**SRP14 – Signal recognition particle 14 kDa protein in Homo sapiens [P37108] (entries 1 to 275 of 1100)**

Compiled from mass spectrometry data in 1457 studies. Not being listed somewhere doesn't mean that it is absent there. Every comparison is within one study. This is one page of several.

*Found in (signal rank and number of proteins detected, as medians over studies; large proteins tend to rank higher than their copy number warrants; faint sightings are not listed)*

- Merkel cell carcinoma xenograft tumor (Homo sapiens with Mus musculus): no. 52 of 11000 (1 study)
- iPSC-derived midbrain progenitor cells: no. 51 of 6700 (1 study)
- telencephalic organoids: no. 52 of 5900 (1 study)
- double-positive cells: no. 59 of 5800 (1 study)
- neurons: no. 61 of 5800 (1 study)
- HMy2.C1R cells: no. 120 of 7700 (1 study)
- mobilized peripheral blood CD34+ cells: no. 130 of 8300 (1 study)
- TT cells: no. 140 of 8100 (1 study)
- ChiPS4 cells: no. 100 of 3900 (1 study)
- teratoma: no. 97 of 3400 (1 study)
- iPSC-derived dopaminergic neurons: no. 160 of 8800 (1 study)
- leukemic stem/progenitor cells: no. 190 of 7800 (1 study)
- iPSC-derived endothelial cells: no. 190 of 6700 (1 study)
- MDA-MB-415 cells: no. 150 of 4000 (1 study)
- skin organoid epidermis: no. 210 of 7100 (1 study)
- 143B cells: no. 170 of 4500 (1 study)
- Flp-In 293 cells: no. 230 of 7700 (1 study)
- colon cancer cells: no. 210 of 6100 (1 study)
- SEM cells: no. 250 of 8100 (1 study)
- OPM-2 cells: no. 260 of 8100 (1 study)
- medulloblastoma tumor: no. 270 of 8300 (1 study)
- NLF cells: no. 190 of 3600 (1 study)
- A375R cells: no. 250 of 5600 (1 study)
- B-ALL cells: no. 140 of 1800 (1 study)
- vertebra bone marrow: no. 250 of 5400 (1 study)
- CD34+ hematopoietic stem/progenitor cells: no. 280 of 7000 (1 study)
- SK-MEL-147 cells: no. 310 of 8000 (1 study)
- neural progenitor cells: no. 280 of 6500 (4 studies, 51 to 540)
- SK-N-BE(2) cells: no. 290 of 6600 (2 studies, 160 to 410)
- AMO-1 cells: no. 220 of 3900 (2 studies, 110 to 340)
- H1299 cells: no. 310 of 7300 (3 studies, 210 to 1300)
- BeWo b30 cells: no. 240 of 4000 (1 study)
- Huh-7 Lunet cells: no. 190 of 2700 (1 study)
- kidney organoids: no. 230 of 3800 (2 studies, 110 to 360)
- brain organoids (Homo sapiens with Oropouche virus): no. 270 of 5200 (1 study)
- Flp-In T-REx 293 cells: no. 360 of 8300 (1 study)
- HEK293 Flp-In cells: no. 360 of 8400 (1 study)
- SK-N-BE(2)-C cells: no. 270 of 4700 (1 study)
- IMR-32 cells: no. 220 of 3200 (1 study)
- VL-17A cells: no. 310 of 6100 (1 study)
- H9 embryonic stem cells: no. 270 of 4600 (1 study)
- medulloblastoma: no. 360 of 7700 (2 studies, 260 to 450)
- KG-1a cells: no. 320 of 6000 (1 study)
- iPSC-derived neurons: no. 340 of 6800 (6 studies, 100 to 510)
- iPSC-derived cardiomyocyte differentiation culture: no. 270 of 4400 (1 study)
- COR-L24 cells: no. 380 of 8500 (1 study)
- KYSE-270 cells: no. 380 of 8300 (1 study)
- medial ganglionic eminence: no. 120 of 760 (1 study)
- NBL-S cells: no. 260 of 3900 (1 study)
- iPSC-derived cardiac cells: no. 350 of 6800 (1 study)
- lateral ganglionic eminence: no. 120 of 770 (1 study)
- intermediate monocytes: no. 280 of 4100 (1 study)
- KM12 cells: no. 330 of 5500 (2 studies, 270 to 400)
- LP-1 cells: no. 400 of 8100 (1 study)
- LM3 cells: no. 330 of 5300 (1 study)
- SH-SY5Y cells: no. 380 of 7100 (16 studies, middle half 260 to 580)
- patient-derived glioblastoma cells: no. 290 of 4100 (1 study)
- RCC4 cells: no. 370 of 6300 (1 study)
- OCI cells: no. 250 of 2900 (1 study)
- HLE-B3 cells: no. 320 of 4600 (1 study)
- EGI-1 cells: no. 360 of 5800 (1 study)
- naive T cells: no. 350 of 5400 (1 study)
- lung adenocarcinoma cells: no. 360 of 5600 (3 studies, 300 to 1500)
- prostate cancer cells: no. 400 of 7100 (3 studies, 330 to 560)
- BLM cells: no. 430 of 7700 (1 study)
- C3A cells: no. 280 of 3400 (1 study)
- 293T cells (Homo sapiens with Severe acute respiratory syndrome coronavirus 2): no. 420 of 7600 (1 study)
- HEK293T cells (Homo sapiens with Severe acute respiratory syndrome coronavirus 2): no. 360 of 5200 (1 study)
- IMR-90 cells: no. 430 of 7500 (1 study)
- VCaP cells: no. 390 of 6300 (2 studies, 190 to 590)
- SeAx cells: no. 290 of 3500 (1 study)
- PeTa cells: no. 300 of 3700 (1 study)
- Huh7 xenograft tumor (Homo sapiens with Mus musculus): no. 330 of 4400 (1 study)
- HEL92.1.7 cells: no. 380 of 5800 (1 study)
- HMC3 cells: no. 460 of 8100 (2 studies, 350 to 560)
- regulatory T cells: no. 280 of 3100 (1 study)
- vertebra: no. 380 of 5700 (1 study)
- BT40 cells: no. 350 of 4600 (1 study)
- QH cells: no. 300 of 3500 (1 study)
- differentiated SH-SY5Y cells: no. 190 of 1300 (1 study)
- cerebral organoids: no. 380 of 5400 (9 studies, middle half 300 to 450)
- diffuse intrinsic pontine glioma cells: no. 270 of 2600 (1 study)
- CD34+ bone marrow cells: no. 340 of 4100 (1 study)
- SET-2 cells: no. 410 of 5900 (1 study)
- iPSC-derived podocytes: no. 310 of 3400 (1 study)
- HEL cells: no. 390 of 5500 (1 study)
- HCC1937 cells: no. 340 of 4100 (1 study)
- stem cell-derived islets: no. 370 of 4700 (1 study)
- MD55A3 cells: no. 470 of 7700 (1 study)
- conventional CD4+ T cells: no. 290 of 3000 (1 study)
- MV4-11 cells: no. 430 of 6300 (6 studies, 160 to 530)
- PNT1A cells: no. 390 of 5300 (1 study)
- HSC-6 cells: no. 310 of 3200 (1 study)
- KMS-34 cells: no. 370 of 4700 (1 study)
- peripheral blood AML blasts: no. 410 of 5500 (1 study)
- Jurkat cells: no. 410 of 5600 (19 studies, middle half 190 to 620)
- DAOY cells: no. 420 of 5900 (2 studies, 390 to 460)
- Huh7 cells (Homo sapiens with SARS coronavirus): no. 440 of 6500 (1 study)
- Ramos cells: no. 370 of 4500 (5 studies, 210 to 710)
- frontal lobe: no. 300 of 3000 (1 study)
- CD3+ T cells: no. 310 of 3100 (1 study)
- embryonic stem cells: no. 470 of 7100 (6 studies, 240 to 950)
- peripheral blood leukemia cells: no. 420 of 5600 (3 studies, 410 to 440)
- MOLT-4 cells: no. 420 of 5600 (2 studies, 260 to 580)
- HMEC-1 cells: no. 330 of 3300 (1 study)
- NCI-H2030 cells: no. 430 of 5600 (2 studies, 260 to 590)
- striatum: no. 170 of 840 (1 study)
- skin tumor: no. 340 of 3500 (2 studies, 250 to 430)
- BE(2)-C cells: no. 420 of 5400 (2 studies, 290 to 560)
- bone marrow: no. 360 of 3800 (2 studies, 180 to 530)
- hepatic progenitor cells: no. 340 of 3400 (1 study)
- SU.86.86 cells: no. 520 of 7900 (1 study)
- pelvis bone marrow: no. 430 of 5500 (1 study)
- H1792 cells: no. 320 of 2900 (1 study)
- thymus: no. 320 of 3100 (1 study)
- T-REx-293 cells: no. 500 of 7100 (2 studies, 220 to 770)
- cardiac organoids: no. 430 of 5200 (2 studies, 290 to 560)
- A375 cells: no. 440 of 5600 (16 studies, middle half 290 to 790)
- EOL-1 cells: no. 460 of 5900 (1 study)
- KG-1 cells: no. 470 of 6000 (1 study)
- KCNR cells: no. 570 of 8700 (1 study)
- LN-18 cells: no. 290 of 2300 (1 study)
- adrenal medulla: no. 300 of 2400 (1 study)
- dorsal subventricular zone: no. 170 of 770 (1 study)
- SD-1 cells: no. 460 of 5700 (1 study)
- induced pluripotent stem cells: no. 510 of 7000 (20 studies, middle half 280 to 710)
- MM.1S cells: no. 460 of 5600 (8 studies, middle half 260 to 680)
- SK-HEP-1 cells: no. 370 of 3600 (1 study)
- hematopoietic stem cells: no. 360 of 3500 (1 study)
- HT-1080 cells: no. 440 of 5000 (5 studies, 380 to 1300)
- AML cells: no. 470 of 5800 (4 studies, 260 to 3900)
- KM12L4a cells: no. 460 of 5600 (1 study)
- MOLM-13 cells: no. 480 of 5800 (3 studies, 150 to 590)
- HepAD38 cells: no. 410 of 4400 (1 study)
- iPSC-derived midbrain dopaminergic neurons: no. 510 of 6800 (2 studies, 390 to 640)
- T47D cells: no. 410 of 4300 (8 studies, middle half 300 to 840)
- 3D bone model: no. 360 of 3300 (1 study)
- CD8+ CAR-T cells: no. 510 of 6400 (1 study)
- kidney endothelial cells: no. 590 of 8500 (1 study)
- WaGa cells (Homo sapiens with Merkel cell polyomavirus): no. 410 of 4200 (1 study)
- THP-1 cells: no. 430 of 4400 (19 studies, middle half 240 to 590)
- microglia: no. 550 of 7200 (1 study)
- LS1034 cells: no. 570 of 7900 (1 study)
- OCI-AML2 cells: no. 470 of 5200 (2 studies, 390 to 550)
- iPSC-derived cardioids: no. 440 of 4600 (1 study)
- SK-MEL-28 cells: no. 540 of 7000 (2 studies, 480 to 610)
- imBMEP-A cells: no. 390 of 3500 (1 study)
- trophectoderm-like cells: no. 610 of 8600 (1 study)
- MEG-01 cells: no. 560 of 7300 (2 studies, 500 to 620)
- MDA-MB-436 cells: no. 270 of 1600 (1 study)
- NCI-H292 cells: no. 520 of 6000 (1 study)
- BEAS-2B cells: no. 340 of 2500 (3 studies, 140 to 2000)
- Huh1 cells: no. 510 of 5900 (2 studies, 220 to 800)
- PLB-985 cells: no. 520 of 5900 (1 study)
- A2780 cells: no. 530 of 6100 (4 studies, 240 to 610)
- LNCaP AI cells: no. 560 of 6700 (1 study)
- colorectal cancer organoids: no. 540 of 6200 (3 studies, 190 to 2400)
- brain endothelial cells: no. 630 of 8500 (1 study)
- MUTZ-3 cells: no. 440 of 4200 (1 study)
- SF188 cells: no. 360 of 2800 (1 study)
- neural stem cells: no. 630 of 8400 (2 studies, 240 to 1000)
- HAP1 cells: no. 570 of 7000 (12 studies, middle half 280 to 1200)
- brainstem organoids: no. 380 of 3000 (1 study)
- gastric cancer cell lines: no. 590 of 7500 (1 study)
- mammary xenograft tumor (Homo sapiens with Mus musculus): no. 620 of 8100 (1 study)
- T-ALL cells: no. 480 of 4800 (2 studies, 460 to 500)
- Ewing sarcoma xenograft tumors (Homo sapiens with Mus musculus): no. 520 of 5600 (1 study)
- induced hepatocytes: no. 530 of 5900 (1 study)
- MelJuSo cells: no. 500 of 5000 (2 studies, 340 to 650)
- astrocytes (Homo sapiens with Human immunodeficiency virus 1 with Severe acute respiratory syndrome coronavirus 2): no. 520 of 5600 (1 study)
- LS180 cells: no. 730 of 11000 (1 study)
- lymphoma cell lines: no. 680 of 9100 (1 study)
- SaOS-2 cells: no. 520 of 5400 (2 studies, 480 to 570)
- MAST109 cells: no. 660 of 8700 (1 study)
- valve interstitial cells: no. 620 of 7600 (1 study)
- SK-MEL-239 cells: no. 490 of 4700 (1 study)
- IGROV1 cells: no. 510 of 5200 (1 study)
- EBC-1 cells: no. 510 of 5000 (2 studies, 410 to 610)
- HT-29 cells: no. 610 of 7100 (6 studies, 190 to 1300)
- Ishikawa cells: no. 530 of 5400 (2 studies, 230 to 830)
- RPMI-8226 cells: no. 510 of 4900 (3 studies, 380 to 660)
- SK-OV-3 cells: no. 420 of 3400 (6 studies, 25 to 1400)
- induced regulatory T cells: no. 430 of 3500 (1 study)
- NB4 cells: no. 510 of 4900 (2 studies, 430 to 590)
- RD cells: no. 640 of 7700 (2 studies, 410 to 870)
- K562 cells: no. 560 of 5900 (23 studies, middle half 410 to 900)
- cerebellar white matter: no. 220 of 890 (1 study)
- PC-3 cells: no. 600 of 6600 (8 studies, middle half 510 to 660)
- lung microvascular endothelial cells: no. 500 of 4600 (1 study)
- glioma stem cells: no. 620 of 7000 (3 studies, 250 to 630)
- SKM-1 cells: no. 570 of 6000 (1 study)
- HUVEC: no. 590 of 6300 (6 studies, 180 to 1200)
- CD8+ T cell clones: no. 400 of 2800 (1 study)
- OCI-AML5 cells: no. 570 of 5900 (1 study)
- Ewing sarcoma cells: no. 630 of 7300 (1 study)
- adipose-derived stem cells: no. 410 of 3100 (1 study)
- intrahepatic cholangiocarcinoma cell lines: no. 380 of 2700 (1 study)
- ovarian tumor: no. 640 of 7300 (3 studies, 550 to 740)
- PL-21 cells: no. 560 of 5700 (1 study)
- melanoma tumor: no. 390 of 2700 (1 study)
- SIG-M5 cells: no. 570 of 5800 (1 study)
- HepG2 cells: no. 570 of 5800 (21 studies, middle half 390 to 860)
- NCI-H660 cells: no. 730 of 9500 (1 study)
- CD4+ CAR-T cells: no. 540 of 5100 (1 study)
- AC16 cells: no. 610 of 6500 (2 studies, 570 to 640)
- exocrine pancreas: no. 570 of 5800 (2 studies, 420 to 730)
- SK-N-BE(2) cells (Homo sapiens with Human alphaherpesvirus 3): no. 560 of 5600 (1 study)
- LPS141 cells: no. 610 of 6600 (1 study)
- lung endothelial cells: no. 700 of 8500 (1 study)
- induced neurons: no. 580 of 5900 (5 studies, 170 to 990)
- Huh7 cells (Homo sapiens with MERS coronavirus): no. 630 of 6900 (1 study)
- HPB-ALL cells: no. 440 of 3200 (1 study)
- iPSC-derived astrocytes (Homo sapiens with JC polyomavirus): no. 670 of 7600 (1 study)
- SUP-T1 cells: no. 400 of 2700 (2 studies, 350 to 450)
- pericytes (Homo sapiens with Human immunodeficiency virus 1 with Severe acute respiratory syndrome coronavirus 2): no. 620 of 6500 (1 study)
- pericytes (Homo sapiens with Severe acute respiratory syndrome coronavirus 2): no. 620 of 6500 (1 study)
- bone marrow plasma cells: no. 540 of 4900 (2 studies, 400 to 680)
- KGN cells: no. 490 of 4100 (3 studies, 420 to 1300)
- prostate cancer organoids: no. 650 of 7100 (1 study)
- THP-1 cells (Homo sapiens with Semliki Forest virus): no. 540 of 4900 (1 study)
- T cells: no. 470 of 3700 (7 studies, 320 to 920)
- high-grade glioma: no. 460 of 3500 (2 studies, 240 to 680)
- Mast97 cells: no. 730 of 8700 (1 study)
- HEK293 cells: no. 570 of 5300 (52 studies, middle half 400 to 740)
- pluripotent stem cell-derived neurons: no. 500 of 4100 (1 study)
- MNT-1 cells: no. 600 of 5800 (2 studies, 550 to 650)
- MIA PaCa-2 cells: no. 570 of 5100 (13 studies, middle half 490 to 860)
- tumor: no. 630 of 6200 (1 study)
- RH36 cells: no. 520 of 4300 (1 study)
- Huh7 cells (Homo sapiens with Severe acute respiratory syndrome coronavirus 2): no. 610 of 5900 (2 studies, 480 to 740)
- articular chondrocytes: no. 500 of 4000 (2 studies, 380 to 630)
- liver endothelial cells: no. 740 of 8400 (1 study)
- Huh7 cells: no. 660 of 6900 (13 studies, middle half 370 to 800)
- A431 cells: no. 630 of 6200 (4 studies, 420 to 1200)
- memory T cells: no. 600 of 5500 (1 study)
- LX-2 cells: no. 690 of 7300 (2 studies, 490 to 890)
- SU-DIPGXIII cells: no. 410 of 2600 (1 study)
- endothelial colony forming cells: no. 740 of 8300 (1 study)
- U937 cells: no. 600 of 5400 (6 studies, 200 to 1100)
- SW1463 cells: no. 760 of 8600 (1 study)
- astrocytes (Homo sapiens with Severe acute respiratory syndrome coronavirus 2): no. 610 of 5600 (1 study)
- MM6 cells: no. 630 of 5900 (1 study)
- neural stem cell spheroids: no. 430 of 2600 (1 study)
- WM239A cells: no. 700 of 7200 (1 study)
- iPSC-derived neural stem cells (Homo sapiens with Zika virus): no. 320 of 1500 (1 study)
- cultured cancer cells: no. 760 of 8300 (1 study)
- QBI-293 cells: no. 700 of 7000 (1 study)
- H4 cells: no. 600 of 5100 (1 study)
- SCC-25 cells: no. 480 of 3300 (1 study)
- ME-1 cells: no. 640 of 5800 (1 study)
- mature monocyte-derived dendritic cells (Homo sapiens with human herpesvirus 2): no. 520 of 3800 (1 study)
- CD8+ T cells: no. 410 of 2400 (4 studies, 280 to 620)
- tumor pericytes: no. 640 of 5600 (1 study)
- SK-MEL-2 cells: no. 690 of 6600 (1 study)
- activated CD4+ T cells: no. 500 of 3400 (1 study)
- gingival epithelial cells: no. 290 of 1100 (1 study)
- OCI-AML3 cells: no. 560 of 4300 (3 studies, 440 to 870)
- Huh7 cells (Homo sapiens with Dengue virus): no. 370 of 1800 (1 study)
- umbilical vein endothelial cells: no. 550 of 4100 (6 studies, 350 to 980)
- HPNE cells: no. 600 of 4900 (1 study)
- SK-N-SH cells: no. 500 of 3300 (1 study)
- cardiac microtissue: no. 500 of 3300 (1 study)
- SW620 cells: no. 610 of 5000 (6 studies, 220 to 1400)
- retina: no. 560 of 4100 (2 studies, 290 to 820)
- Burkitt lymphoma tumor: no. 600 of 4900 (1 study)
- subplate: no. 250 of 830 (1 study)
- H1944 cells: no. 450 of 2700 (1 study)
- glioblastoma primary cells: no. 490 of 3200 (1 study)
- NIH:OVCAR-3 cells: no. 610 of 4900 (1 study)
- enteroids: no. 690 of 6300 (1 study)
- chorionic villus: no. 230 of 680 (1 study)
- pancreatic cancer cells: no. 690 of 6300 (3 studies, 590 to 1100)
- H441 cells: no. 770 of 7600 (3 studies, 700 to 780)
- HSB-2 cells: no. 510 of 3300 (1 study)
- HSMM-C3 cells: no. 570 of 4100 (1 study)